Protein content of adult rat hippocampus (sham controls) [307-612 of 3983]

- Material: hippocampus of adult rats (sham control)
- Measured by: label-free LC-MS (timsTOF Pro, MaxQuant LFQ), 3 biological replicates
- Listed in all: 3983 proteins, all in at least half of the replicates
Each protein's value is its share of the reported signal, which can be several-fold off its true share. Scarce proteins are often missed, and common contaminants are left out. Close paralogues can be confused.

rank	gene name	protein	share (%)
307	Pafah1b1	Platelet-activating factor acetylhydrolase IB subunit alpha	0.057
308	Pura	WAS/WASL-interacting protein family member 3-like	0.056
309	Cct2	T-complex protein 1 subunit beta	0.056
310	Dpp6	Dipeptidyl peptidase like 6	0.056
311	S100b	Protein S100-B	0.055
312	Uqcrb	Cytochrome b-c1 complex subunit 7	0.055
313	Psap	Prosaposin	0.054
314	Prkcb	Protein kinase C	0.053
315	Vim	Vimentin, isoform CRA_b	0.053
316	Dnajc6	DnaJ heat shock protein family (Hsp40) member C6	0.053
317	Atp2b2	Calcium-transporting ATPase	0.053
318	rCG_48390	Phosphoserine aminotransferase	0.053
319	Gprin1	G protein-regulated inducer of neurite outgrowth 1	0.053
320	rCG_35301	Prohibitin	0.053
321	Anxa6	Annexin	0.053
322	Gpd1	Glycerol-3-phosphate dehydrogenase	0.053
323	Wdr7	WD repeat domain 7, isoform CRA_b	0.053
324	Rac1	Ras-related C3 botulinum toxin substrate 1, isoform CRA_a	0.053
325	Pc	Pyruvate carboxylase	0.052
326	Canx	Calnexin, isoform CRA_a	0.052
327	A1i3	Alpha-1-inhibitor 3	0.052
328	Baiap2	Brain-specific angiogenesis inhibitor 1-associated protein 2	0.052
329	Slc17a7	Vesicular glutamate transporter 1	0.052
330	Slc1a3	Amino acid transporter	0.052
331	rCG_55630	NADH dehydrogenase [ubiquinone] 1 alpha subcomplex subunit 10, mitochondrial	0.052
332	Hint1	Adenosine 5'-monophosphoramidase HINT1	0.052
333	Cplx2	Complexin 2	0.051
334	Slc25a22	Mitochondrial glutamate carrier 1	0.051
335	Rap1gds1	Rap1 GTPase-GDP dissociation stimulator 1	0.05
336	Slc12a5	Solute carrier family 12 member 5	0.05
337	Ppp2ca	Serine/threonine-protein phosphatase	0.05
338	rCG_46917	RCG46917, isoform CRA_c	0.05
339	Cct5	T-complex protein 1 subunit epsilon	0.05
340	Dnajc5	DnaJ (Hsp40) homolog, subfamily C, member 5, isoform CRA_b	0.05
341	Ndufs2	NADH dehydrogenase [ubiquinone] iron-sulfur protein 2, mitochondrial	0.05
342	Gnaq	Guanine nucleotide binding protein, alpha q polypeptide, isoform CRA_a	0.05
343	Hbb	Hemoglobin, beta adult major chain	0.05
344	Napa	N-ethylmaleimide sensitive fusion protein attachment protein alpha, isoform CRA_a	0.049
345	Clta	Clathrin light chain	0.049
346	Qdpr	Dihydropteridine reductase	0.049
347	Stx1a	Syntaxin 1A	0.049
348	Eif4a2	ATP-dependent RNA helicase	0.049
349	LOC367586	LOC367586 protein	0.049
350	rCG_44919	T-complex protein 1 subunit alpha	0.049
351	Dclk1	Doublecortin-like kinase 1	0.049
352	Idh3g	Isocitrate dehydrogenase	0.048
353	Eef1a2	Elongation factor 1-alpha	0.048
354	Cttn	Src substrate cortactin	0.048
355	Oxct1	Succinyl-CoA:3-ketoacid-coenzyme A transferase	0.048
356	rCG_49469	RCG49469, isoform CRA_a	0.048
357	Ppp1ca	Serine/threonine-protein phosphatase	0.048
358	Phf24	Gai-interacting protein	0.048
359	Slc3a2	Solute carrier family 3 (Activators of dibasic and neutral amino acid transport), member 2, isoform CRA_b	0.047
360	Cacna2d1	Voltage-gated calcium channel alpha2/delta-1 subunit	0.047
361	Pgm1	Phosphoglucomutase 1	0.047
362	Septin8	Septin	0.047
363	Atp1b2	Sodium/potassium-transporting ATPase subunit beta	0.046
364	Hspa4l	Heat shock 70kDa protein 4-like (Predicted), isoform CRA_b	0.046
365	Arpc4_predicted	Actin-related protein 2/3 complex subunit 4	0.046
366	Dctn2	Dynactin subunit 2	0.046
367	Hnrnpa1	Hnrpa1 protein	0.046
368	Slc25a11	Solute carrier family 25 member 11	0.046
369	Dlgh2	Discs, large homolog 2 (Drosophila), isoform CRA_c	0.046
370	Cyc1	Cytochrome c-1	0.046
371	Cdc42	Cell division control protein 42 homolog	0.046
372	Cldn11	Claudin	0.046
373	Actn4	Actinin alpha 4	0.045
374	rCG_47618	Elongation factor 1-gamma	0.045
375	Hnrnpu	Heterogeneous nuclear ribonucleoprotein U	0.045
376	rCG_49687	RCG49687, isoform CRA_c	0.045
377	Cct6a	Chaperonin containing Tcp1, subunit 6A (Zeta 1)	0.045
378	rCG_23301	RCG23301, isoform CRA_b	0.045
379	Cltb	Clathrin light chain	0.044
380	Acly	ATP-citrate synthase	0.044
381	Txn	Thioredoxin	0.044
382	Ndufb10	NADH dehydrogenase [ubiquinone] 1 beta subcomplex subunit 10	0.044
383	Pde2a	Phosphodiesterase	0.044
384	Cotl1	Coactosin-like protein	0.044
385	Acot7	Acyl-CoA thioesterase 7, isoform CRA_a	0.044
386	rCG_34286	Nucleoside diphosphate kinase	0.044
387	Igsf8	Immunoglobulin superfamily, member 8	0.044
388	Fabp5	Fatty acid binding protein 5, epidermal	0.044
389	rCG_27551	RCG27551, isoform CRA_b	0.044
390	Fh	Fumarate hydratase, mitochondrial	0.044
391	Ppm1e	Protein phosphatase 1E	0.044
392	Opa1	Dynamin-like GTPase OPA1, mitochondrial	0.043
393	Gja1	Gap junction protein	0.042
394	Macf1	Microtubule-actin crosslinking factor 1	0.042
395	Stmn1	Stathmin	0.042
396	rCG_41887	Guanine nucleotide-binding protein subunit gamma	0.042
397	Sept3	Septin 3, isoform CRA_b	0.042
398	rCG_26094	RCG26094, isoform CRA_c	0.042
399	Mtpn	Myotrophin	0.042
400	Phyhip	Phytanoyl-CoA hydroxylase interacting protein	0.042
401	Csrp1	Cysteine and glycine-rich protein 1, isoform CRA_a	0.041
402	Scrn1	Secernin 1, isoform CRA_a	0.041
403	Trim2	Tripartite motif-containing protein 2	0.041
404	Pygm	Alpha-1,4 glucan phosphorylase	0.041
405	Pfkl	ATP-dependent 6-phosphofructokinase, liver type	0.041
406	Homer1	Homer protein homolog 1	0.041
407	Palm	Paralemmin-1	0.041
408	Nrgn	Neurogranin	0.041
409	Rab14	Ras-related protein Rab-14	0.04
410	Ank3	Ankyrin 3	0.04
411	rCG_51861	Histone H2A	0.04
412	Akr1a1	Aldo-keto reductase family 1 member A1	0.04
413	rCG_55994	T-complex protein 1 subunit eta	0.04
414	Vcan	Versican	0.039
415	Rplp2	Large ribosomal subunit protein P2	0.039
416	Ctnna2	Catenin alpha 2	0.039
417	rCG_58724	ATP synthase-coupling factor 6, mitochondrial	0.039
418	Gpd2	Glycerol-3-phosphate dehydrogenase	0.039
419	Dlst	Dihydrolipoyllysine-residue succinyltransferase component of 2-oxoglutarate dehydrogenase complex, mitochondrial	0.039
420	Ube2n	Ubiquitin-conjugating enzyme E2N	0.039
421	Ndufv2	NADH dehydrogenase [ubiquinone] flavoprotein 2, mitochondrial	0.039
422	Sv2b	Synaptic vesicle glycoprotein 2b, isoform CRA_c	0.039
423	Atp5d	ATP synthase F1 subunit delta	0.039
424	Psd3	Pleckstrin and Sec7 domain containing 3	0.039
425	rCG_57027	Phospholipid-transporting ATPase	0.039
426	Strn3	Striatin 3	0.038
427	Cct4	T-complex protein 1 subunit delta	0.038
428	Ahcy	Adenosylhomocysteinase	0.038
429	C1qbp	Complement component 1 Q subcomponent-binding protein, mitochondrial	0.038
430	Ap3b2_predicted	AP-3 complex subunit beta	0.038
431	Ndufs3	NADH dehydrogenase [ubiquinone] iron-sulfur protein 3, mitochondrial	0.038
432	Vps35	Vacuolar protein sorting-associated protein 35	0.038
433	Akr1b1	Aldo-keto reductase family 1 member B	0.038
434	Sirpa	Signal-regulatory protein alpha	0.037
435	Cadm3	Cell adhesion molecule 3	0.037
436	Flot1	Flotillin	0.037
437	Asrgl1	Isoaspartyl peptidase/L-asparaginase	0.037
438	Ahcyl1	Adenosylhomocysteinase-like 1	0.037
439	rCG_34190	Small ribosomal subunit protein RACK1	0.037
440	Gsta3	Glutathione S-transferase alpha-3	0.037
441	Aars1	Alanine--tRNA ligase, cytoplasmic	0.037
442	Dlgh3	Discs, large homolog 3 (Drosophila)	0.037
443	Pea15	Astrocytic phosphoprotein PEA-15	0.036
444	Pitpna	Phosphatidylinositol transfer protein alpha isoform	0.036
445	Gsn	Gelsolin	0.036
446	Ndufa8	NADH dehydrogenase [ubiquinone] 1 alpha subcomplex subunit 8	0.036
447	Kif5c	Kinesin heavy chain isoform 5C	0.036
448	Ehd3	EH domain-containing protein 3	0.035
449	Nipsnap1	Nipsnap homolog 1	0.035
450	Ppp1r7	Protein phosphatase 1 regulatory subunit 7	0.035
451	Bcas1	Breast carcinoma amplified sequence 1	0.035
452	Hnrnpl	Hnrnpl protein	0.035
453	Ppid	Peptidyl-prolyl cis-trans isomerase D	0.035
454	RGD1308373	CB1 cannabinoid receptor-interacting protein 1	0.035
455	Lgi1	Leucine-rich repeat LGI family, member 1	0.035
456	Actr1b	ARP1 actin-related protein 1 homolog B (Yeast)	0.035
457	Me3	Malic enzyme	0.034
458	Lmna	Lamin A/C	0.034
459	Atp5i	ATP synthase subunit e, mitochondrial	0.034
460	Mapre3	Microtubule-associated protein RP/EB family member 3	0.034
461	rCG_47614	RCG47614, isoform CRA_f	0.034
462	rCG_27416	RCG27416, isoform CRA_a	0.034
463	rCG_51808	small monomeric GTPase	0.034
464	Cntnap1	Contactin-associated protein 1	0.034
465	Pnp	Purine nucleoside phosphorylase	0.034
466	rCG_60104	Polyadenylate-binding protein	0.034
467	Rab7	RAB7, member RAS oncogene family, isoform CRA_a	0.034
468	Pak1	non-specific serine/threonine protein kinase	0.034
469	Sh3glb2	Endophilin-B2	0.033
470	Cox6c	Cytochrome c oxidase subunit 6C	0.033
471	Rps27a	Ubiquitin-ribosomal protein eS31 fusion protein	0.033
472	Tmod2	Tropomodulin 2, isoform CRA_a	0.033
473	Pzp	Pregnancy-zone protein	0.033
474	P56571	ES1 protein homolog, mitochondrial	0.033
475	Wasf1	Actin-binding protein WASF1	0.033
476	Nsfl1c	NSFL1 cofactor p47	0.033
477	Tpp2	Tripeptidyl-peptidase 2	0.033
478	Sdhb	Succinate dehydrogenase [ubiquinone] iron-sulfur subunit, mitochondrial	0.033
479	Fabp7	Fatty acid binding protein 7, brain, isoform CRA_a	0.032
480	Ndufa9	NADH:ubiquinone oxidoreductase subunit A9	0.032
481	Rph3a	Rabphilin 3A	0.032
482	RGD1564490_predicted	Coronin	0.032
483	Prkar2b	Protein kinase, cAMP dependent regulatory, type II beta, isoform CRA_a	0.032
484	Atp2b3	Calcium-transporting ATPase	0.032
485	COX2	Cytochrome c oxidase subunit 2	0.032
486	Hnrnph1	Heterogeneous nuclear ribonucleoprotein H1	0.032
487	Cracdl	CRACD like	0.032
488	Dbnl	Drebrin-like, isoform CRA_b	0.032
489	Mpp2	Membrane palmitoylated protein 2	0.032
490	Phgdh	D-3-phosphoglycerate dehydrogenase	0.032
491	Ctbp1	C-terminal binding protein 1	0.032
492	Prdx3	Peroxiredoxin 3	0.032
493	Tomm70	Mitochondrial import receptor subunit TOM70	0.032
494	Rhoa	Ras homolog gene family, member A	0.032
495	Kpnb1	Karyopherin subunit beta 1	0.031
496	Rab11b	RAB11B, member RAS oncogene family	0.031
497	Prkce	Protein kinase C epsilon type	0.031
498	Aldh6a1	Aldehyde dehydrogenase 6 family, member A1	0.031
499	Lasp1	LIM and SH3 domain protein 1	0.031
500	LOC361596	Isocitrate dehydrogenase	0.031
501	Ppfia3	PTPRF interacting protein alpha 3	0.031
502	Iqsec1	IQ motif and Sec7 domain ArfGEF 1	0.031
503	AABR07060872.1	Ig-like domain-containing protein	0.031
504	Ntm	RCG22798	0.031
505	Pcmt1	Protein-L-isoaspartate(D-aspartate) O-methyltransferase	0.031
506	C3	Complement C3	0.03
507	Pdxk	Pyridoxal kinase	0.03
508	Q63011	Zero beta-globin	0.03
509	Dnm2	dynamin GTPase	0.03
510	Omg	Oligodendrocyte-myelin glycoprotein	0.03
511	Myo18a	Myosin XVIIIa	0.03
512	Impa1	Inositol-1-monophosphatase	0.03
513	Pcbp1	Poly(rC) binding protein 1	0.03
514	Pcdh1	Protocadherin 1	0.03
515	Ppp1r9b	Neurabin-2	0.03
516	Cyrib	Fam49b protein	0.03
517	Tln2	Talin 2	0.03
518	Sgip1	SH3-containing GRB2-like protein 3-interacting protein 1	0.029
519	Cndp2	Cytosolic non-specific dipeptidase	0.029
520	Syngr3_predicted	Synaptogyrin 3 (Predicted), isoform CRA_c	0.029
521	Rock2	Rho-associated protein kinase	0.029
522	rCG_41951	NADH dehydrogenase [ubiquinone] iron-sulfur protein 6, mitochondrial	0.029
523	Prkca	Protein kinase C	0.029
524	Erc2	ERC protein 2	0.029
525	rCG_60920	RCG60920, isoform CRA_e	0.029
526	Gnai1	Guanine nucleotide-binding protein G(i) subunit alpha-1	0.029
527	Atl1	Atlastin-1	0.029
528	Ptk2b	non-specific protein-tyrosine kinase	0.029
529	Vil2	Villin 2	0.028
530	rCG_28558	S-(hydroxymethyl)glutathione dehydrogenase	0.028
531	Rufy3	Protein RUFY3	0.028
532	Sept2	Septin	0.028
533	Myh9	Myosin, heavy chain 9	0.028
534	Ganab	Glucosidase II alpha subunit	0.028
535	Taldo1	Transaldolase	0.028
536	Dynll2	Dynein light chain 2, cytoplasmic	0.028
537	Gsto1	Glutathione S-transferase omega	0.028
538	Hnrpd	Heterogeneous nuclear ribonucleoprotein D, isoform CRA_b	0.028
539	Cox6a1	Cytochrome c oxidase subunit	0.028
540	Pafah1b2	Platelet-activating factor acetylhydrolase IB subunit alpha2	0.028
541	Itpka	Kinase	0.028
542	rCG_61339	enoyl-CoA hydratase	0.028
543	Synpo	RCG46650	0.027
544	Ppp3cb	Serine/threonine-protein phosphatase	0.027
545	Impact	Protein IMPACT	0.027
546	Ppa1	inorganic diphosphatase	0.027
547	Ndufa12_predicted	NADH dehydrogenase [ubiquinone] 1 alpha subcomplex subunit 12	0.027
548	Pdhx	Dihydrolipoamide acetyltransferase component of pyruvate dehydrogenase complex	0.027
549	Ap3d1	Adaptor related protein complex 3 subunit delta 1	0.027
550	Skp1a	S-phase kinase-associated protein 1	0.027
551	Aldh9a1	Aldehyde dehydrogenase 9 family, member A1	0.027
552	Gria1	Glutamate receptor	0.027
553	Slc9a3r1	Na(+)/H(+) exchange regulatory cofactor NHE-RF	0.027
554	rCG_27134	ribose-phosphate diphosphokinase	0.026
555	Abi1	Abl-interactor 1	0.026
556	Ola1	Obg-like ATPase 1	0.026
557	Sptb	Spectrin beta chain	0.026
558	Atp6v1d	V-type proton ATPase subunit D	0.026
559	Ddx5	Probable ATP-dependent RNA helicase DDX5	0.026
560	Gmfb	Glia maturation factor	0.026
561	Pin1	Peptidyl-prolyl cis-trans isomerase	0.026
562	Rps3	Small ribosomal subunit protein uS3	0.026
563	Grb2	Growth factor receptor bound protein 2, isoform CRA_a	0.026
564	Rnpep	Arginyl aminopeptidase (Aminopeptidase B)	0.026
565	Cadm4	Cell adhesion molecule 4	0.026
566	Ppp2r2a	Serine/threonine-protein phosphatase 2A 55 kDa regulatory subunit B alpha isoform	0.026
567	Gad2	Glutamate decarboxylase 2	0.026
568	Rab10	RAB10, member RAS oncogene family	0.026
569	L1cam	L1 cell adhesion molecule	0.026
570	RPSA	Small ribosomal subunit protein uS2	0.026
571	Caskin1	CASK interacting protein 1	0.025
572	Letm1	Mitochondrial proton/calcium exchanger protein	0.025
573	Sfxn3	Sidoreflexin	0.025
574	Ctnnb1	Catenin (Cadherin associated protein), beta 1, isoform CRA_a	0.025
575	Txnl1	Thioredoxin-like 1	0.025
576	Nbea	Neurobeachin	0.025
577	Atp5mg	ATP synthase F(0) complex subunit g, mitochondrial	0.025
578	Sept9	Septin 9, isoform CRA_c	0.025
579	Slc4a4	Anion exchange protein	0.025
580	Anxa5	Annexin	0.025
581	Ptges3	Prostaglandin E synthase 3	0.025
582	rCG_42490	RCG42490, isoform CRA_f	0.025
583	Tubb2b	Tubulin beta chain	0.025
584	Ivd	Isovaleryl-CoA dehydrogenase, mitochondrial	0.025
585	Psmd2	26S proteasome non-ATPase regulatory subunit 2	0.025
586	Mapre2	Microtubule-associated protein, RP/EB family, member 2	0.025
587	Ap2s1	AP complex subunit sigma	0.025
588	Ube2v2	Ubiquitin conjugating enzyme E2 V2	0.025
589	Cpe	Carboxypeptidase E	0.025
590	Dpp3	Dipeptidyl peptidase 3	0.025
591	Necap1	Adaptin ear-binding coat-associated protein 1	0.024
592	Aldh2	Aldehyde dehydrogenase, mitochondrial	0.024
593	rCG_38543	Proteasome subunit alpha type	0.024
594	Atic	Bifunctional purine biosynthesis protein ATIC	0.024
595	Hsd17b10	Hydroxyacyl-Coenzyme A dehydrogenase type II	0.024
596	Pgm2l1	Phosphoglucomutase 2-like 1	0.024
597	Sfpq	Splicing factor proline and glutamine rich	0.024
598	Pdxp	Pdxp protein	0.024
599	Atp6v1f	V-type proton ATPase subunit F	0.024
600	Nebl	Lasp-2	0.024
601	Dnaja2	DnaJ (Hsp40) homolog, subfamily A, member 2	0.024
602	Psma1	Proteasome subunit alpha type	0.024
603	Tst	Sulfurtransferase	0.024
604	Pip5k1c	Phosphatidylinositol-4-phosphate 5-kinase type 1 gamma	0.023
605	Idh1	Isocitrate dehydrogenase	0.023
606	Fbxo2	Neural F box protein NFB42	0.023
607	Nt5dc3	5-nucleotidase domain containing 3	0.023
608	Ppib	Peptidyl-prolyl cis-trans isomerase	0.023
609	Septin4	Septin 4	0.023
610	Reep1_predicted	Receptor expression-enhancing protein	0.023
611	Lap3	Cytosol aminopeptidase	0.023
612	Add3	Gamma-adducin	0.023